# CL 76:8

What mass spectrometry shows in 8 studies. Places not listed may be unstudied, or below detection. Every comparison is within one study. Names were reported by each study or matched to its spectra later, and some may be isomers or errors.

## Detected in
* kidney (Mus musculus) — 2 studies
* sciatic nerve (Mus musculus) — 2 studies
* GSC 8-11 cells (Homo sapiens) — 1 study
* BT-549 cells (Homo sapiens) — 1 study
* HT-1080 cells (Homo sapiens) — 1 study
* blood plasma (Mus musculus) — 1 study
* retina (Mus musculus) — 1 study
* distal colon (Rattus norvegicus) — 1 study

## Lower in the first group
* fish oil vs no fish oil, without tumor, in distal colon of rats: 3.6× (n=3)
* 30 days after rotator cuff tear vs before tear, in left supraspinatus muscle of rats: 2.5× (n=5)